## Ranbp2 (E3 SUMO-protein ligase RanBP2) in Mus musculus (entries 1 to 257 of 514)

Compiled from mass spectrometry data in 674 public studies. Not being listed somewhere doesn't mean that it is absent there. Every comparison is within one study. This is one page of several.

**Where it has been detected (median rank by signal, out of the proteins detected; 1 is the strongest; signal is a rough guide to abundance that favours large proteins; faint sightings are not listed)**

• MH22a cells | #19 of 6300 (1 study)
• N9 microglia | #20 of 6300 (1 study)
• lymph node T cells | #28 of 7000 (1 study)
• NSC-34 cells | #32 of 6300 (1 study)
• ML-1 cells | #42 of 7000 (1 study)
• colon epithelium (Mus musculus with Citrobacter rodentium) | #45 of 6300 (1 study)
• embryo head | #55 of 7400 (1 study)
• KP-1 cells | #41 of 3600 (1 study)
• LLC cells | #55 of 5500 (1 study)
• B16-F10 cells | #64 of 7400 (1 study)
• cortical astrocytes | #69 of 6500 (1 study)
• B cells | #77 of 6000 (3 studies, 34 to 430)
• B16 cells | #86 of 5600 (1 study)
• Th2 cells | #130 of 7200 (2 studies, 60 to 210)
• spermatogonia | #130 of 5900 (2 studies, 39 to 220)
• KPK cells | #100 of 3700 (1 study)
• forebrain | #150 of 7600 (1 study)
• E0771 cells | #130 of 6000 (1 study)
• lung fibroblasts | #150 of 7100 (1 study)
• blood progenitor cells | #180 of 8300 (1 study)
• primary neurons | #220 of 9200 (1 study)
• spermatocytes | #220 of 7000 (1 study)
• spinal cord neural stem cells | #200 of 5400 (1 study)
• CGR8 cells | #220 of 6000 (1 study)
• muscle satellite cells | #150 of 2700 (1 study)
• alveolar type 2 cells | #190 of 3700 (1 study)
• fibroblasts | #260 of 6400 (2 studies, 170 to 360)
• activated CD4+ T cells | #240 of 4600 (2 studies, 180 to 300)
• preCFU-E bone marrow progenitors | #250 of 4400 (1 study)
• skin fibroblasts | #280 of 5400 (1 study)
• diaphragm | #310 of 6100 (1 study)
• spleen B cells | #310 of 5900 (2 studies, 300 to 320)
• retinal progenitor cells | #280 of 4700 (1 study)
• kidney medullary cells | #270 of 4200 (1 study)
• activated splenocytes | #300 of 5000 (1 study)
• Th17 cells | #290 of 4600 (2 studies, 28 to 560)
• spinal cord stem cell cultures | #300 of 4900 (1 study)
• colon epithelial cells | #300 of 4700 (5 studies, 69 to 790)
• somites | #390 of 7500 (1 study)
• preMegE bone marrow progenitors | #300 of 4200 (1 study)
• MutuDC cells | #370 of 6400 (1 study)
• head | #350 of 5800 (1 study)
• gastruloids | #330 of 5000 (1 study)
• anterior presomitic mesoderm | #410 of 7500 (1 study)
• liver sinusoidal endothelial cells | #380 of 6500 (1 study)
• gastric epithelial cells | #310 of 4400 (1 study)
• naive CD4+ T cells | #280 of 3500 (4 studies, 160 to 600)
• naive CD8+ T cells | #330 of 4700 (2 studies, 310 to 350)
• embryonic stem cells | #340 of 4900 (26 studies, middle half 280 to 770)
• posterior presomitic mesoderm | #420 of 7400 (1 study)
• AML cells | #370 of 5600 (1 study)
• activated B cells | #440 of 7800 (2 studies, 390 to 490)
• cytotoxic T cells | #420 of 6600 (5 studies, 340 to 430)
• hepatoma cells | #480 of 8600 (1 study)
• neocortex | #380 of 5100 (1 study)
• bone marrow pro/pre-B cells | #350 of 4200 (1 study)
• cortical neurons (Mus musculus with West Nile virus) | #380 of 4800 (1 study)
• Hoxb8-FL cells | #290 of 2600 (1 study)
• dentate gyrus granule cell layer | #360 of 3700 (1 study)
• glomeruli | #590 of 9700 (1 study)
• LM3 cells | #460 of 5800 (1 study)
• CLU177 cells | #390 of 4100 (1 study)
• T cells | #440 of 5100 (4 studies, 35 to 1000)
• Ba/F3 cells | #450 of 4900 (3 studies, 300 to 460)
• mIMCD-3 cells | #480 of 5100 (2 studies, 230 to 740)
• hematopoietic stem cells | #480 of 4900 (2 studies, 450 to 510)
• thalamus | #640 of 8800 (1 study)
• lineage-negative bone marrow cells | #450 of 4000 (1 study)
• spleen T cells | #420 of 3300 (1 study)
• blood basophils | #450 of 3700 (1 study)
• subcutaneous adipose tissue | #710 of 8700 (1 study)
• glomerular endothelial cells | #480 of 4000 (1 study)
• RAW264.7 cells | #550 of 4900 (5 studies, 170 to 1400)
• podocytes | #590 of 5500 (2 studies, 450 to 730)
• visceral adipose tissue | #750 of 8700 (1 study)
• T-cell blasts | #530 of 4100 (1 study)
• GT1-7 cells | #560 of 4200 (1 study)
• bone marrow monocytes | #560 of 4100 (1 study)
• pluripotent stem cells | #730 of 7000 (1 study)
• Y1 cells | #530 of 3400 (1 study)
• induced regulatory T cells | #560 of 3800 (1 study)
• liver endothelial cells | #590 of 4100 (1 study)
• iKras PDAC cells | #660 of 5100 (1 study)
• Neuro-2a cells | #800 of 6900 (3 studies, 340 to 800)
• lung adenocarcinoma cells | #710 of 5500 (1 study)
• tenocytes | #770 of 6200 (1 study)
• bone marrow neutrophils | #620 of 4000 (3 studies, 550 to 1500)
• lung neutrophils | #640 of 4000 (2 studies, 610 to 670)
• primary myoblasts | #720 of 5000 (2 studies, 470 to 970)
• Pfa1 cells | #660 of 4100 (1 study)
• bone marrow-derived macrophages | #810 of 6100 (9 studies, middle half 280 to 2200)
• NIH-3T3 cells | #730 of 4900 (7 studies, 190 to 1300)
• mesangial cells | #630 of 3500 (1 study)
• peritoneal exudate cells | #740 of 4700 (1 study)
• intestinal epithelial cells | #910 of 7300 (1 study)
• dorsal root ganglion macrophages | #470 of 1900 (1 study)
• TtT/GF cells | #480 of 2000 (1 study)
• CD4+ T cells | #860 of 6100 (9 studies, middle half 300 to 1300)
• BV-2 cells | #870 of 6100 (4 studies, 600 to 2000)
• hippocampal CA pyramidal cell layer | #690 of 3800 (1 study)
• lung tumor | #790 of 5000 (2 studies, 500 to 1100)
• cortical projection neurons | #430 of 1400 (1 study)
• neural progenitor cells | #790 of 4600 (2 studies, 500 to 1100)
• preosteoclasts | #860 of 5600 (1 study)
• cerebral microvessels | #560 of 2300 (1 study)
• muscle stem cells | #890 of 5900 (2 studies, 860 to 920)
• heart left ventricle | #800 of 4600 (4 studies, 450 to 1800)
• mast cells | #970 of 6600 (1 study)
• RAW264.7 cells (Mus musculus with Streptococcus suis) | #640 of 2800 (1 study)
• neural stem cells | #720 of 3600 (4 studies, 560 to 990)
• cortical GFP-negative cells | #760 of 3900 (2 studies, 690 to 830)
• NCU10K cells | #730 of 3600 (1 study)
• intestinal crypts | #740 of 3800 (2 studies, 55 to 1400)
• spleen | #960 of 6300 (12 studies, middle half 480 to 1400)
• peritoneal mast cells | #840 of 4700 (1 study)
• ileum | #960 of 6100 (1 study)
• prefrontal cortex | #920 of 5600 (4 studies, 630 to 1600)
• CD8+ T cells | #1000 of 6500 (15 studies, middle half 390 to 1300)
• osteoclasts | #740 of 3400 (1 study)
• bEnd.3 cells | #940 of 5300 (2 studies, 410 to 1500)
• leukemia stem cells | #1000 of 6100 (2 studies, 580 to 1400)
• blastocyst | #840 of 4300 (4 studies, 440 to 1300)
• forebrain excitatory neurons | #880 of 4700 (1 study)
• Hoxb8 progenitor cells | #890 of 4800 (1 study)
• mammary tumor cells | #680 of 2700 (1 study)
• colon (Mus musculus with Citrobacter rodentium) | #900 of 4700 (1 study)
• MEF cells | #940 of 5100 (1 study)
• cortical thymic epithelial cells | #720 of 2900 (1 study)
• proximal colon | #1000 of 5900 (1 study)
• IMG microglial cells | #1200 of 7700 (2 studies)
• lung tumor-derived cells | #570 of 1800 (1 study)
• ovary | #1100 of 6900 (2 studies, 420 to 1800)
• bone marrow inflammatory monocytes | #1100 of 6700 (1 study)
• distal colon | #1100 of 6000 (1 study)
• pancreatic cancer cells | #1200 of 7100 (1 study)
• pericytes | #980 of 5000 (1 study)
• cancer-associated fibroblasts | #1100 of 5500 (1 study)
• neuroblastoma tumor | #1300 of 8200 (2 studies, 1100 to 1500)
• splenic CD4+ T cells | #580 of 1700 (1 study)
• intestinal organoids | #970 of 4600 (3 studies, 350 to 1800)
• muscle | #850 of 3500 (2 studies, 620 to 1100)
• EpH4 cells | #640 of 1800 (1 study)
• alveolar macrophages | #950 of 4000 (1 study)
• γδT17 cells | #1200 of 6100 (1 study)
• pancreas | #1300 of 7000 (3 studies, 330 to 2300)
• rectus femoris muscle | #800 of 2700 (1 study)
• pancreatic epithelial cells | #1100 of 5400 (1 study)
• Pfa1 embryonic fibroblasts | #820 of 2800 (1 study)
• sublingual gland | #980 of 3900 (1 study)
• neural retina | #1300 of 6200 (2 studies, 700 to 1800)
• small intestine epithelium | #1000 of 4200 (2 studies, 990 to 1100)
• MIN6 cells | #1200 of 5600 (2 studies, 730 to 1700)
• colon | #1000 of 3900 (9 studies, middle half 960 to 1500)
• submandibular gland | #1000 of 3900 (1 study)
• round spermatids | #1300 of 6100 (2 studies, 490 to 2000)
• C2C12 cells | #1300 of 6100 (2 studies, 1200 to 1300)
• nucleus pulposus | #1100 of 4300 (1 study)
• microglia | #1200 of 5600 (10 studies, middle half 980 to 1300)
• marginal zone B cells | #1100 of 4900 (1 study)
• splenic marginal zone B cells | #1200 of 4900 (1 study)
• AML12 cells | #1100 of 4100 (3 studies, 620 to 1600)
• immortalized macrophages | #970 of 3400 (2 studies, 640 to 1300)
• embryonic fibroblasts | #1200 of 4800 (26 studies, middle half 850 to 1300)
• cortical neurons | #1300 of 5800 (6 studies, 180 to 3700)
• natural killer cells | #1100 of 4600 (2 studies, 350 to 1900)
• inhibitory forebrain neurons | #1000 of 3800 (1 study)
• LSK hematopoietic stem and progenitor cells | #660 of 1500 (1 study)
• pre-B cells | #930 of 3000 (2 studies, 470 to 1400)
• reprogrammed hepatocytes | #1000 of 3800 (1 study)
• J774A.1 cells | #1300 of 5900 (1 study)
• cardiac outflow tract | #1400 of 6200 (1 study)
• bone marrow | #1100 of 4400 (4 studies, 710 to 1900)
• fetal liver HSPCs | #1100 of 3800 (1 study)
• macrophages | #1300 of 5500 (2 studies)
• small intestine | #1400 of 6000 (2 studies, 1300 to 1500)
• astrocytes | #1500 of 6800 (2 studies, 1400 to 1600)
• tendon | #990 of 3000 (2 studies, 540 to 1400)
• CT26 cells | #840 of 2100 (1 study)
• Paneth cells (Mus musculus with Salmonella enterica) | #1300 of 4600 (1 study)
• immortalized bone marrow-derived macrophages | #1200 of 4400 (5 studies, 61 to 1800)
• Paneth cells | #1300 of 4600 (1 study)
• jejunum | #1600 of 6700 (2 studies, 1300 to 1800)
• thymus | #1700 of 7900 (2 studies, 1600 to 1800)
• RIL-175 cells | #840 of 1900 (1 study)
• tail tendon | #930 of 2300 (1 study)
• hepatocytes | #1400 of 5300 (4 studies, 58 to 2000)
• embryonic cerebral cortex | #1500 of 6200 (2 studies, 970 to 2100)
• cecum | #1300 of 4200 (1 study)
• synovial fluid cells | #1100 of 3100 (1 study)
• femur | #1500 of 6200 (1 study)
• cerebral cortex | #1500 of 5600 (10 studies, middle half 860 to 1700)
• aortic arch | #810 of 1700 (1 study)
• forearm bone | #1600 of 6400 (1 study)
• kidney | #1400 of 5200 (24 studies, middle half 880 to 2100)
• kidney glomerulus | #1900 of 8800 (1 study)
• testis | #1500 of 5200 (9 studies, middle half 760 to 1600)
• brain endothelial cells | #1300 of 4300 (5 studies, 370 to 1800)
• activated T cells | #980 of 2300 (1 study)
• pulmonary artery smooth muscle cells | #970 of 2200 (1 study)
• spinal cord macrophages | #1900 of 8400 (1 study)
• pelvis | #1700 of 6100 (1 study)
• intestinal villus | #690 of 1000 (1 study)
• glomerulus | #1500 of 5100 (4 studies, 970 to 2400)
• retina | #1300 of 3800 (14 studies, middle half 1100 to 2200)
• granulosa cells | #1200 of 3200 (1 study)
• large intestine | #1900 of 7300 (1 study)
• Hoxb8-derived neutrophils | #1400 of 3900 (1 study)
• pancreatic islets | #1700 of 5900 (5 studies, 790 to 2500)
• hematopoietic progenitor cells | #1800 of 6600 (1 study)
• brain | #1700 of 5800 (33 studies, middle half 950 to 2800)
• cardiac endothelial cells | #1000 of 2100 (1 study)
• quadriceps muscle | #1500 of 4200 (2 studies, 940 to 2000)
• gastrocnemius muscle | #1500 of 4300 (2 studies, 1000 to 2000)
• mini-oocytes | #1800 of 6000 (1 study)
• Hepa 1-6 cells | #2100 of 7800 (1 study)
• 8-cell embryo | #1500 of 3900 (2 studies, 1200 to 1700)
• embryo | #1700 of 5400 (2 studies, 300 to 3100)
• dorsal root ganglion | #2100 of 7900 (3 studies, 990 to 2400)
• BMA3.1A7 cells | #1800 of 5500 (1 study)
• right atrium | #1800 of 5500 (2 studies, 1100 to 2500)
• colon absorptive progenitor cells | #990 of 1600 (1 study)
• colon crypt stem cells | #980 of 1600 (1 study)
• liver | #1700 of 5100 (76 studies, middle half 830 to 2300)
• lung | #1900 of 5700 (18 studies, middle half 990 to 2300)
• blood myeloid cells | #1900 of 6000 (1 study)
• intestine | #1900 of 6000 (4 studies, 360 to 2800)
• lacrimal gland | #950 of 1500 (1 study)
• cortico-hippocampal neurons | #1600 of 4000 (1 study)
• splenic red pulp macrophages | #2000 of 6400 (1 study)
• forepaw | #1500 of 3500 (1 study)
• left atrium | #1800 of 5300 (2 studies, 1200 to 2500)
• lymph node fibroblastic reticular cells | #1300 of 2800 (1 study)
• lens | #1400 of 3100 (2 studies, 1100 to 1700)
• small cell lung cancer cells | #1900 of 5700 (1 study)
• paw skin | #2100 of 6900 (2 studies)
• stomach | #2200 of 7700 (3 studies, 1700 to 2500)
• brown adipose tissue | #1800 of 4600 (9 studies, middle half 860 to 2900)
• C2C12 myotubes | #1900 of 5400 (2 studies, 1700 to 2100)
• muscle-tendon junction | #1500 of 3400 (1 study)
• ear dermis | #1200 of 2000 (1 study)
• colon enterocytes | #1000 of 1500 (1 study)
• full-grown oocytes | #1600 of 3800 (2 studies, 1600 to 1700)
• back skin | #1600 of 3600 (1 study)
• striatum | #2000 of 5800 (6 studies, 300 to 3700)
• calvaria | #1800 of 4600 (1 study)
• bone marrow-derived dendritic cells (Mus musculus with Murine coronavirus) | #1400 of 2600 (1 study)
• kidney abscess (Mus musculus with Staphylococcus aureus) | #1200 of 2100 (1 study)
• cortical cultures (Mus musculus with Human alphaherpesvirus 1) | #1800 of 4100 (1 study)
• gonadal adipose tissue | #2300 of 6400 (1 study)
• adipose tissue | #2300 of 6500 (1 study)
• cortical cultures | #1800 of 4200 (1 study)
• kidney tubules | #2200 of 6100 (2 studies, 1900 to 2500)
• bone marrow-derived dendritic cells | #1500 of 2900 (2 studies, 1400 to 1700)
• reticulocytes | #1300 of 2000 (1 study)
• calvarial osteoblasts | #2000 of 4800 (1 study)
• subcutaneous white adipose tissue | #2500 of 7100 (2 studies, 2300 to 2600)
• back skin dermis | #1300 of 1900 (1 study)